Proteins in membrane-enriched fractions of human MRC5 lung fibroblasts [1-433 of 866]

MRC5 is a non-tumour fibroblast line derived from human fetal lung, used here as a normal comparison for small cell lung cancer cells. Membrane proteins were extracted with a commercial kit that first permeabilises cells to remove cytosol and then solubilises membranes, so integral and membrane-associated proteins are enriched. The fraction is crude, however, and cytoskeletal and some cytosolic proteins carry through.

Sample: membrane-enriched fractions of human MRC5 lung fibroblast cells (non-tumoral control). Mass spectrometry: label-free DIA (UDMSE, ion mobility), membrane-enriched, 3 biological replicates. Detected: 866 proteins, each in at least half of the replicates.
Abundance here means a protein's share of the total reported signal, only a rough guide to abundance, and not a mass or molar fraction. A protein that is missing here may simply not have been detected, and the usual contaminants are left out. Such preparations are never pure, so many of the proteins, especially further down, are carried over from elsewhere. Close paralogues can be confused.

VIM: 70000 ppm, known location: cytoplasm and cytoskeleton; ACTB: 34000 ppm, known location: cytoplasm and cytoskeleton; MYH9: 24000 ppm, known location: cytoplasm and cytoskeleton; ACTG1: 24000 ppm, known location: cytoplasm and cytoskeleton; ACTA2: 16000 ppm, known location: cytoplasm and cytoskeleton; FLNA: 13000 ppm, known location: cytoplasm and cell cortex; ACTN1: 13000 ppm, known location: cytoplasm and cytoskeleton; ACTN4: 12000 ppm, known location: nucleus and cytoplasm; GAPDH: 10000 ppm, known location: cytoplasm and cytosol; HSPA5: 10000 ppm, known location: endoplasmic reticulum and melanosome; ACTBL2: 8100 ppm, known location: cytoplasm and cytoskeleton; TUBA1B: 8000 ppm, known location: cytoplasm and cytoskeleton; POTEE: 7900 ppm; HSP90B1: 7600 ppm, known location: endoplasmic reticulum and sarcoplasmic reticulum lumen; TUBA1C: 7500 ppm; TUBA1A: 7500 ppm, known location: cytoplasm and cytoskeleton; POTEF: 7400 ppm, known location: cytoplasm and cell cortex; HSPA8: 7100 ppm, known location: cytoplasm and melanosome.
TAGLN: 6300 ppm, known location: cytoplasm; POTEI: 6100 ppm; TUBA3D: 6000 ppm, known location: cytoplasm and cytoskeleton; TUBA3E: 6000 ppm, known location: cytoplasm and cytoskeleton; ATP5F1B: 5900 ppm, known location: mitochondrion; LGALS1: 5800 ppm, known location: secreted and extracellular space; VCL: 5600 ppm, known location: cell membrane and cell junction; PKM: 5600 ppm, known location: cytoplasm and nucleus; CLTC: 5400 ppm, known location: cytoplasmic vesicle membrane and membrane; P4HB: 5200 ppm, known location: endoplasmic reticulum and melanosome; TUBB: 5200 ppm, known location: cytoplasm and cytoskeleton; ANXA2: 5200 ppm, known location: secreted and extracellular space; CKAP4: 5100 ppm, known location: endoplasmic reticulum and cell membrane; HSP90AB1: 4900 ppm, known location: cytoplasm and melanosome; POTEJ: 4800 ppm; ATP5F1A: 4700 ppm, known location: mitochondrion and cell membrane; PPIB: 4600 ppm, known location: virion and endoplasmic reticulum; POTEKP: 4400 ppm, known location: cytoplasm and cytoskeleton.
EEF1A1P5: 4200 ppm, known location: cytoplasm; HSPA2: 4100 ppm, known location: cytoplasm and cytoskeleton; TUBB2A: 4100 ppm, known location: cytoplasm and cytoskeleton; TUBB2B: 4000 ppm, known location: cytoplasm and cytoskeleton; PLEC: 4000 ppm, known location: cytoplasm and cytoskeleton; CANX: 4000 ppm, known location: endoplasmic reticulum and mitochondrion; TUBA8: 4000 ppm, known location: cytoplasm and cytoskeleton; TUBB4B: 4000 ppm, known location: cytoplasm and cytoskeleton; TUBA4A: 3900 ppm, known location: cytoplasm and cytoskeleton; ANXA2P2: 3900 ppm, known location: secreted and extracellular space; CYB5R3: 3900 ppm, known location: endoplasmic reticulum and mitochondrion; Melanocyte-stimulating hormone receptor (A0A0B4J269): 3500 ppm; TUBB3: 3500 ppm, known location: cytoplasm and cytoskeleton; NES: 3400 ppm; PDIA3: 3400 ppm, known location: endoplasmic reticulum and melanosome; HSP90AA1: 3400 ppm, known location: nucleus and cytoplasm; TUBB4A: 3200 ppm, known location: cytoplasm and cytoskeleton; PRPH: 3100 ppm.
EEF1A1: 3100 ppm, known location: cytoplasm and nucleus; HSPA1L: 3100 ppm; CD44: 3000 ppm, known location: cell membrane and cell projection; CALR: 2900 ppm, known location: endoplasmic reticulum and cytoplasm; ACTN3: 2900 ppm; ENO1: 2700 ppm, known location: cytoplasm and cell membrane; TUBB6: 2700 ppm, known location: cytoplasm and cytoskeleton; MSN: 2600 ppm, known location: cell membrane and cytoplasm; MYH11: 2600 ppm, known location: melanosome; RAB7A: 2500 ppm, known location: cytoplasmic vesicle and phagosome membrane; MYH10: 2500 ppm, known location: cell projection and lamellipodium; RAB1A: 2500 ppm, known location: Golgi and endoplasmic reticulum; PDIA6: 2500 ppm, known location: endoplasmic reticulum and cell membrane; MYH14: 2400 ppm; ANXA6: 2400 ppm, known location: cytoplasm and melanosome; HSPA9: 2300 ppm, known location: mitochondrion and nucleus; CAP1: 2300 ppm, known location: cell membrane; RAB1B: 2300 ppm, known location: cytoplasm and membrane.
YWHAZ: 2300 ppm, known location: cytoplasm and melanosome; PLIN3: 2200 ppm, known location: lipid droplet and endosome membrane; VCP: 2200 ppm, known location: cytoplasm and cytosol; VAT1: 2200 ppm, known location: cytoplasm and mitochondrion; NT5E: 2200 ppm, known location: cell membrane; RAB1C: 2200 ppm, known location: membrane and cytoplasm; RAB10: 2200 ppm, known location: cytoplasmic vesicle membrane and Golgi; CALD1: 2200 ppm, known location: cytoplasm and cytoskeleton; DYNC1H1: 2100 ppm, known location: cytoplasm and cytoskeleton; TLN1: 2100 ppm, known location: cell projection and ruffle membrane; CAVIN1: 2100 ppm, known location: membrane and caveola; ANXA1: 2000 ppm, known location: nucleus and cytoplasm; EEF1A2: 2000 ppm; PFN1: 2000 ppm, known location: cytoplasm and cytoskeleton; TAGLN2: 2000 ppm; CLTCL1: 1900 ppm, known location: cytoplasmic vesicle membrane and membrane; FLNB: 1900 ppm, known location: cytoplasm and cell cortex; HADHA: 1900 ppm, known location: mitochondrion.
CFL1: 1900 ppm, known location: nucleus and cytoplasm; MYO1C: 1900 ppm, known location: cytoplasm and nucleus; RAB6A: 1900 ppm, known location: Golgi and cytoplasmic vesicle; CTSD: 1900 ppm, known location: lysosome and melanosome; PPIA: 1900 ppm, known location: cytoplasm and secreted; EZR: 1900 ppm, known location: apical cell membrane and cell projection; RAB14: 1900 ppm; ANXA5: 1800 ppm; YWHAG: 1800 ppm, known location: cytoplasm and cytosol; NEFH: 1800 ppm, known location: cytoplasm and cytoskeleton; PDE4DIP: 1700 ppm, found in 2 of 3, known location: Golgi and cytoplasm; NEFL: 1700 ppm, known location: cell projection and axon; NEFM: 1700 ppm; KIF5B: 1700 ppm, known location: cytoplasm and cytoskeleton; Cathepsin D (H7C469): 1700 ppm; GNAI2: 1700 ppm, known location: cytoplasm and cytoskeleton; GFPT1: 1600 ppm; GPD2: 1600 ppm, known location: mitochondrion.
HSPA1A: 1600 ppm, known location: cytoplasm and nucleus; HSPA1B: 1600 ppm; RAB3B: 1600 ppm, known location: cell membrane and Golgi; PRDX1: 1600 ppm, known location: cytoplasm and melanosome; SERPINH1: 1600 ppm, known location: endoplasmic reticulum; UBB: 1600 ppm, known location: cytoplasm and nucleus; MDH2: 1600 ppm, known location: mitochondrion; RNF213: 1500 ppm, known location: cytoplasm and cytosol; Cathepsin D (A0A1B0GU92): 1500 ppm; UBC: 1500 ppm; MYL12B: 1500 ppm; ITGB1: 1500 ppm, known location: cell membrane and cell projection; UBA52: 1500 ppm, known location: cytoplasm and nucleus; PCYOX1: 1500 ppm, known location: lysosome; MYOF: 1500 ppm, known location: cell membrane and nucleus; RAB3C: 1500 ppm, known location: cell membrane; IQGAP1: 1500 ppm, known location: cell membrane and nucleus; SPTBN1: 1500 ppm, known location: cytoplasm and cytoskeleton.
MYL12A: 1500 ppm; RAB35: 1400 ppm; RAB8A: 1400 ppm, known location: cell membrane and Golgi; RAB3A: 1400 ppm, known location: cytoplasm and cytosol; RAB8B: 1400 ppm; GANAB: 1400 ppm, known location: endoplasmic reticulum and Golgi; UBA1: 1400 ppm, known location: cytoplasm and mitochondrion; ASPM: 1400 ppm, known location: cytoplasm and cytoskeleton; RAB6B: 1400 ppm, known location: Golgi and endoplasmic reticulum; RAB4A: 1400 ppm, known location: membrane and cytoplasm; ALDOA: 1400 ppm, known location: cytoplasm and myofibril; HSPA6: 1400 ppm; HSPB1: 1300 ppm, known location: cytoplasm and nucleus; RAB4B: 1300 ppm; PLOD2: 1300 ppm; ANK3: 1300 ppm, known location: cytoplasm and cytoskeleton; DNAH3: 1300 ppm, found in 2 of 3, known location: cytoplasm and cytoskeleton; YWHAE: 1300 ppm, known location: nucleus and cytoplasm.
YWHAB: 1300 ppm, known location: cytoplasm and melanosome; YWHAQ: 1300 ppm, known location: cytoplasm; RAB2A: 1300 ppm, known location: endoplasmic reticulum and melanosome; RDX: 1300 ppm; COL6A3: 1300 ppm, known location: secreted and extracellular space; MVP: 1200 ppm, known location: cytoplasm and nucleus; MAP4: 1200 ppm; EEF1G: 1200 ppm; GSTP1: 1200 ppm, known location: cytoplasm and mitochondrion; RTN4: 1200 ppm, known location: endoplasmic reticulum and cell membrane; PRKCSH: 1100 ppm, known location: endoplasmic reticulum; RYR2: 1100 ppm, known location: sarcoplasmic reticulum membrane; TUBB8: 1100 ppm, known location: cytoplasm and cytoskeleton; ANPEP: 1100 ppm, known location: cell membrane; UNC13B: 1100 ppm; HSPA7: 1100 ppm; EIF4A1: 1100 ppm, known location: cytoplasm and perinuclear region; YWHAH: 1100 ppm.
PRDX4: 1100 ppm, known location: cytoplasm and endoplasmic reticulum; HSPD1: 1100 ppm, known location: mitochondrion; TRAP1: 1100 ppm, known location: mitochondrion; LMO7: 1100 ppm; THBS1: 1100 ppm, known location: secreted and cell surface; TPI1: 1100 ppm, known location: cytoplasm; PGK1: 1000 ppm, known location: cytoplasm and cytosol; PDIA4: 1000 ppm, known location: endoplasmic reticulum and melanosome; SFN: 1000 ppm, known location: cytoplasm and nucleus; RRBP1: 1000 ppm, known location: endoplasmic reticulum; EEF1B2: 1000 ppm; DST: 1000 ppm, known location: cytoplasm and cytoskeleton; MYL9: 970 ppm, known location: cytoplasm and cytoskeleton; PRDX6: 960 ppm, known location: cytoplasm and lysosome; EIF4A2: 950 ppm; HYDIN: 950 ppm, found in 2 of 3, known location: cell projection and cilium; TUBB8B: 950 ppm, known location: cytoplasm and cytoskeleton; EPPK1: 940 ppm, found in 2 of 3, known location: cytoplasm and cytoskeleton.
RYR1: 940 ppm, known location: sarcoplasmic reticulum membrane; CHD8: 920 ppm, found in 2 of 3, known location: nucleus; GOT2: 920 ppm, known location: mitochondrion and cell membrane; PLCH1: 910 ppm; MYL6: 900 ppm; DMD: 900 ppm, known location: cell membrane and sarcolemma; HIP1: 890 ppm, found in 2 of 3, known location: cytoplasm and nucleus; RPS3: 890 ppm, known location: cytoplasm and nucleus; NEB: 890 ppm; EEF2: 860 ppm, known location: cytoplasm and nucleus; NIN: 850 ppm, found in 2 of 3, known location: cytoplasm and cytoskeleton; CENPE: 840 ppm, known location: chromosome and centromere; VDAC1: 840 ppm, known location: mitochondrion and cell membrane; ZNF318: 830 ppm, found in 2 of 3, known location: nucleus; RAB5C: 830 ppm, known location: cell membrane and early endosome membrane; DNHD1: 820 ppm, found in 2 of 3, known location: cell projection and cilium; STOM: 820 ppm, known location: cell membrane and cytoplasm; DNAH10: 820 ppm, known location: cytoplasm and cytoskeleton.
PGRMC2: 820 ppm, known location: membrane and nucleus; CFL2: 820 ppm, known location: nucleus and cytoplasm; RPSA: 780 ppm; SEC22B: 770 ppm; ATL3: 770 ppm, known location: endoplasmic reticulum; AP2B1: 760 ppm; VPS35: 760 ppm, known location: cytoplasm and membrane; PSMA7: 760 ppm; CLIC1: 760 ppm, known location: nucleus and cytoplasm; ACTR2: 750 ppm, known location: cytoplasm and cytoskeleton; RPN1: 750 ppm, known location: endoplasmic reticulum and melanosome; ASH1L: 750 ppm, found in 2 of 3, known location: nucleus and cell junction; ITGA2: 740 ppm, known location: membrane; RAB5A: 730 ppm, known location: cell membrane and early endosome membrane; LDHB: 730 ppm, known location: cytoplasm and mitochondrion; RPS8: 730 ppm; HNRNPK: 730 ppm, known location: cytoplasm and nucleus; HLA-A: 720 ppm, known location: cell membrane and endoplasmic reticulum.
CTSB: 720 ppm, known location: lysosome and melanosome; PTGS1: 710 ppm, known location: microsome membrane and endoplasmic reticulum; ARF4: 710 ppm, known location: Golgi and membrane; UTRN: 710 ppm, found in 2 of 3, known location: postsynaptic cell membrane and cytoplasm; ACADVL: 700 ppm, known location: mitochondrion; RPN2: 700 ppm, known location: endoplasmic reticulum; RYR3: 700 ppm, known location: sarcoplasmic reticulum membrane; SPTBN4: 690 ppm, known location: cytoplasm and cytoskeleton; ENO3: 680 ppm, known location: cytoplasm; RAB2B: 680 ppm, known location: cell membrane and endoplasmic reticulum; PRDX3: 680 ppm, known location: mitochondrion and cytoplasm; SVIL: 670 ppm, found in 2 of 3, known location: cell membrane and cytoplasm; PLS3: 670 ppm; TPM2: 670 ppm, known location: cytoplasm and cytoskeleton; SOS2: 670 ppm, found in 2 of 3; TUBB1: 670 ppm, known location: cytoplasm and cytoskeleton; WDR1: 670 ppm, known location: cytoplasm and cytoskeleton; FKBP10: 650 ppm, known location: endoplasmic reticulum.
TPM4: 650 ppm, known location: cytoplasm and cytoskeleton; MACF1: 640 ppm, found in 2 of 3; AP1B1: 640 ppm, known location: Golgi and cytoplasmic vesicle; LDHA: 640 ppm, known location: cytoplasm; SCARB2: 640 ppm, known location: lysosome; PRKACA: 640 ppm, known location: cytoplasm and cell membrane; SLC25A5: 630 ppm, known location: mitochondrion and membrane; ALMS1: 630 ppm, found in 2 of 3, known location: cytoplasm and cytoskeleton; SLC25A31: 630 ppm, known location: mitochondrion and membrane; SYNE1: 630 ppm, found in 2 of 3, known location: nucleus and cytoplasm; HSP90AA2P: 630 ppm, known location: cytoplasm; RACK1: 630 ppm, known location: cell membrane and cytoplasm; EEF1D: 620 ppm; TASOR: 620 ppm, found in 2 of 3, known location: nucleus and chromosome; Ras-related protein Rab-5C (K7ERI8): 620 ppm; BLTP1: 620 ppm, found in 2 of 3, known location: cell membrane and endoplasmic reticulum; GVINP1: 610 ppm, known location: cytoplasm and cytosol; HSP90AB2P: 610 ppm, known location: cytoplasm.
AP2A1: 610 ppm, known location: cell membrane and membrane; SLC25A4: 610 ppm; CEP290: 610 ppm, found in 2 of 3, known location: cytoplasm and cytoskeleton; ESYT1: 600 ppm, known location: endoplasmic reticulum and cell membrane; HLA-C: 590 ppm, known location: cell membrane and endoplasmic reticulum; TPM3: 590 ppm, known location: cytoplasm and cytoskeleton; ATP2A2: 590 ppm, known location: endoplasmic reticulum and sarcoplasmic reticulum membrane; SPTAN1: 580 ppm, known location: cytoplasm and cytoskeleton; TEX13C: 580 ppm, found in 2 of 3; ACO2: 570 ppm; SLC25A6: 570 ppm, known location: mitochondrion and membrane; CS: 560 ppm, known location: mitochondrion; TUFM: 560 ppm, known location: mitochondrion; DPP4: 560 ppm, known location: secreted and cell membrane; MYO9A: 550 ppm, found in 2 of 3, known location: membrane and cytoplasm; PICALM: 550 ppm, known location: cell membrane and membrane; CIT: 550 ppm, found in 2 of 3, known location: cytoplasm; VDAC2: 550 ppm.
SND1: 550 ppm, known location: cytoplasm and nucleus; RRAS: 550 ppm, known location: cell membrane; MRC2: 550 ppm, known location: membrane; USP14: 540 ppm; HLA-B: 540 ppm, known location: cell membrane and endoplasmic reticulum; MYDGF: 540 ppm, known location: secreted and endoplasmic reticulum; ARF3: 540 ppm, known location: Golgi and cytoplasm; ARF1: 540 ppm, known location: Golgi and synapse; PLOD1: 530 ppm, known location: rough endoplasmic reticulum membrane; ETFA: 530 ppm; SACS: 530 ppm, known location: cytoplasm; ENO2: 520 ppm; GSN: 520 ppm, known location: cytoplasm and cytoskeleton; P4HA1: 520 ppm, known location: endoplasmic reticulum; CAPZA1: 520 ppm, known location: cytoplasm and cytoskeleton; CTSA: 510 ppm; ARL6IP5: 510 ppm; HLA-H: 510 ppm, known location: cell membrane.
HADHB: 510 ppm; MYL6B: 500 ppm; TTC41P: 500 ppm, found in 2 of 3, known location: cytoplasm; TMED10: 500 ppm, known location: endoplasmic reticulum and Golgi; ATP6V1A: 500 ppm, known location: cytoplasm and cytosol; DNAH2: 500 ppm, found in 2 of 3, known location: cytoplasm and cytoskeleton; GNAI1: 490 ppm, known location: nucleus and cytoplasm; GREB1L: 490 ppm, found in 2 of 3, known location: membrane; SSR4: 480 ppm, known location: endoplasmic reticulum; LRP1: 480 ppm, known location: cell membrane and membrane; DCTN2: 480 ppm, known location: cytoplasm and cytoskeleton; FTL: 480 ppm, known location: cytoplasmic vesicle and autophagosome; LAMB1: 480 ppm; EHD2: 480 ppm, known location: cell membrane and membrane; RAB5B: 480 ppm; ATP2B4: 480 ppm, known location: cell membrane and cell projection; CALU: 470 ppm, known location: endoplasmic reticulum and Golgi; ATP1A1: 470 ppm, known location: cell membrane and basolateral cell membrane.
CAPN2: 470 ppm, known location: cytoplasm and cell membrane; GNB2: 470 ppm, known location: cytoplasm and perinuclear region; XRCC6: 470 ppm, known location: nucleus and chromosome; COPA: 470 ppm, known location: cytoplasm and Golgi; RPS6: 470 ppm; SLC25A3: 470 ppm; DBN1: 470 ppm, known location: cytoplasm and cell projection; RAB11B: 460 ppm, known location: recycling endosome membrane and cytoplasmic vesicle; AP2A2: 460 ppm; PRDX5: 460 ppm, known location: mitochondrion and cytoplasm; GDI2: 460 ppm, known location: cytoplasm and membrane; AKAP9: 460 ppm, found in 2 of 3, known location: Golgi and cytoplasm; ACSL3: 460 ppm, found in 2 of 3, known location: mitochondrion and peroxisome; HSP90B2P: 460 ppm; NOMO2: 460 ppm, known location: endoplasmic reticulum; NOMO3: 460 ppm; NOMO1: 460 ppm; DLST: 460 ppm, known location: mitochondrion and nucleus.
CTTN: 450 ppm, known location: cytoplasm and cytoskeleton; COPB2: 450 ppm, known location: cytoplasm and cytosol; P4HA2: 450 ppm, known location: endoplasmic reticulum; GTF3C1: 450 ppm, found in 2 of 3, known location: nucleus; PABPC1: 450 ppm; PCBP2: 450 ppm; LRPPRC: 450 ppm, known location: mitochondrion and nucleus; UGGT1: 440 ppm, known location: endoplasmic reticulum; HSP90AB3P: 440 ppm, known location: cytoplasm; GNB1: 440 ppm; RPL18: 430 ppm, known location: cytoplasm and cytosol; TALDO1: 430 ppm; PHB2: 430 ppm, found in 2 of 3; OPA1: 430 ppm, found in 2 of 3, known location: mitochondrion; TPM1: 430 ppm; IKBIP: 430 ppm, known location: endoplasmic reticulum; KIF5C: 430 ppm, known location: cytoplasm and cytoskeleton; NCL: 430 ppm, known location: nucleus and nucleolus.
DLC1: 420 ppm, found in 2 of 3, known location: cytoplasm and cell junction; HNRNPU: 420 ppm; TUBA4B: 420 ppm, known location: cytoplasm and cytoskeleton; HNRNPH1: 420 ppm; CNTRL: 420 ppm, known location: cytoplasm and cytoskeleton; DNAH6: 420 ppm, found in 2 of 3, known location: cytoplasm and cytoskeleton; TPP1: 420 ppm; LASP1: 410 ppm, known location: cytoplasm and cell cortex; AFF4: 410 ppm, found in 2 of 3, known location: nucleus and chromosome; CCT7: 410 ppm, known location: cytoplasm; CAPZB: 410 ppm, known location: cytoplasm and cytoskeleton; ACTR3: 410 ppm; UCHL1: 410 ppm, known location: cytoplasm and endoplasmic reticulum; DDOST: 410 ppm; GLS: 410 ppm, known location: mitochondrion and cytoplasm; SPCS3: 410 ppm, known location: endoplasmic reticulum; HLA-E: 400 ppm, known location: cell membrane and Golgi; VPS13C: 400 ppm, found in 2 of 3, known location: mitochondrion and lipid droplet.
NACA: 400 ppm; TPR: 400 ppm, found in 2 of 3, known location: nucleus and nuclear pore complex; RAB11A: 400 ppm; CAPZA2: 400 ppm; PRR14L: 400 ppm, found in 2 of 3; CCT8: 390 ppm, known location: cytoplasm and cytoskeleton; PALLD: 390 ppm, known location: cytoplasm and cytoskeleton; GUCY2C: 390 ppm, found in 2 of 3, known location: cell membrane and endoplasmic reticulum; RANBP6: 390 ppm, found in 2 of 3, known location: cytoplasm and nucleus; ACAT1: 390 ppm, known location: mitochondrion; HSP90AA4P: 390 ppm, known location: cytoplasm; KIF20B: 390 ppm, known location: nucleus and cytoplasm; MAN2A1: 390 ppm, known location: Golgi; COPB1: 380 ppm, known location: cytoplasm and Golgi; GPI: 380 ppm; RPL7A: 380 ppm, known location: cytoplasm; YBX2: 380 ppm, known location: cytoplasm and nucleus; RPL7: 380 ppm, known location: cytoplasm.
MAP1A: 380 ppm, known location: cytoplasm and cytoskeleton; GDI1: 370 ppm, found in 2 of 3, known location: cytoplasm and Golgi; RPL4: 370 ppm, known location: cytoplasm; EIF3L: 370 ppm, known location: cytoplasm; KRT7: 370 ppm, found in 2 of 3, known location: cytoplasm; DNAH12: 370 ppm, found in 2 of 3, known location: cytoplasm and cytoskeleton; HSPA4: 370 ppm, known location: cytoplasm; RRAS2: 370 ppm; GCN1: 360 ppm, known location: cytoplasm; PDHB: 360 ppm, known location: mitochondrion; HNRNPH2: 360 ppm, known location: nucleus and nucleoplasm; TKT: 360 ppm; SUCLG2: 360 ppm, known location: mitochondrion; GLB1: 350 ppm, known location: lysosome and cytoplasm; ACLY: 350 ppm, known location: cytoplasm and cytosol; CORO1C: 350 ppm; DPYSL3: 350 ppm, found in 2 of 3, known location: cytoplasm and cell projection; HDLBP: 350 ppm.
RPL11: 350 ppm; SERPINB6: 350 ppm; ARHGDIA: 350 ppm; VARS1: 340 ppm; PCBP3: 340 ppm; CAV1: 340 ppm, known location: Golgi and cell membrane; GLUD1: 340 ppm, known location: mitochondrion and endoplasmic reticulum; RPLP0P6: 340 ppm; MGST1: 340 ppm, known location: endoplasmic reticulum and mitochondrion; XIRP2: 340 ppm, found in 2 of 3, known location: cell junction; IGF2BP2: 340 ppm; IGF2R: 340 ppm, known location: Golgi and endosome membrane; ASPH: 340 ppm, known location: endoplasmic reticulum and sarcoplasmic reticulum membrane; DNAJC13: 330 ppm, found in 2 of 3, known location: early endosome and early endosome membrane; KALRN: 330 ppm, found in 2 of 3, known location: cytoplasm and cytoskeleton; ARPC2: 330 ppm, known location: cytoplasm and cytoskeleton; TUBAL3: 330 ppm, known location: cytoplasm and cytoskeleton; ADP-ribosylation factor 3 (F5H423): 330 ppm.
STIP1: 330 ppm, found in 2 of 3, known location: cytoplasm and nucleus; VARS: 330 ppm; MAP1B: 330 ppm, known location: cytoplasm and cytoskeleton; PRKACB: 330 ppm, found in 2 of 3; IGF2BP1: 330 ppm, known location: nucleus and cytoplasm; STRAP: 330 ppm, known location: cytoplasm and nucleus; GNAI3: 320 ppm, known location: cytoplasm and cell membrane; ATP5F1C: 320 ppm, known location: mitochondrion; SOD2: 320 ppm, known location: mitochondrion; APMAP: 320 ppm, known location: membrane; CNTLN: 320 ppm, found in 2 of 3, known location: cytoplasm and cytoskeleton; ABCA13: 320 ppm, found in 2 of 3, known location: cytoplasmic vesicle membrane; PLAA: 320 ppm, found in 2 of 3; ETAA1: 320 ppm, found in 2 of 3, known location: nucleus; ZNF516: 320 ppm, found in 2 of 3, known location: nucleus; NIBAN2: 310 ppm, known location: cytoplasm and cytosol; GNB4: 310 ppm; GCC2: 310 ppm, found in 2 of 3, known location: cytoplasm and Golgi.
G3BP1: 310 ppm, found in 2 of 3, known location: cytoplasm and cytosol.

Vimentin leads the list, followed by actins, non-muscle myosin-9, filamins, alpha-actinins and transgelin, an actomyosin- and intermediate-filament-rich profile typical of mesenchymal fibroblasts. ER-resident proteins such as BiP, endoplasmin, calnexin, protein disulfide-isomerase and CKAP4 reflect the endomembranes included in the extraction. Several muscle actin isoforms and POTE proteins share most of their peptides with cytoplasmic actins, so their separate values mainly reflect peptide assignment rather than distinct proteins.